== Arabidopsis thaliana At3g06035, Uncharacterized GPI-anchored protein At3g06035 ==

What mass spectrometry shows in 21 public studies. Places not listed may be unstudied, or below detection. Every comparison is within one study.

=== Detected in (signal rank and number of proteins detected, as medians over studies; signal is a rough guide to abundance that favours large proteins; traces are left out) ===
  leaf trichomes [#76 of 940 (1 study)]
  root [#1400 of 6600 (5 studies, 440 to 2000)]
  seed [#1700 of 7800 (1 study)]
  leaf epidermis [#1200 of 3700 (1 study)]
  leaf epidermis (Arabidopsis thaliana with Fusarium graminearum) [#1600 of 3600 (1 study)]
  leaf [#1800 of 3800 (2 studies, 1600 to 2000)]
  shoot [#1900 of 3100 (1 study)]
  seedling [#2600 of 5700 (6 studies, 1400 to 4300)]

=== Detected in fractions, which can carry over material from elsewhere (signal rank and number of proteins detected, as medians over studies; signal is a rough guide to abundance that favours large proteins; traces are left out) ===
  root, plasma membrane [#460 of 4800 (1 study)]
  seed, polysomes [#1500 of 5300 (1 study)]

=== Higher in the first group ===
  nitrogen starvation vs control with nitrogen — Arabidopsis thaliana Col-0 plants — 3.9× (n=4)
  nitrogen starvation vs control with nitrogen, in atg5 knockout — Arabidopsis thaliana plants — 3.2× (n=4)
  nitrogen starvation vs control with nitrogen, in atg7 knockout — Arabidopsis thaliana plants — 2.4× (n=4)
  nitrogen starvation vs control with nitrogen, in atg8 nine-gene mutant — Arabidopsis thaliana plants — 2.7× (n=4)

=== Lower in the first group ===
  pNHP1 line vs wild type — leaves of 28-day-old Arabidopsis thaliana plants — 2× (n=3)
  pNHP2 line vs wild type — leaves of 28-day-old Arabidopsis thaliana plants — 2.3× (n=3)

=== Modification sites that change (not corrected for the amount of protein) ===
  K50 ubiquitination (K-ε-GG) (Q84MC0): dexamethasone (10 µM, 6 h, VND7 induction) vs mock, in VND7-VP16-GR line — 10-day-old Arabidopsis thaliana seedlings — quantified only in VND7 DEX (n=4)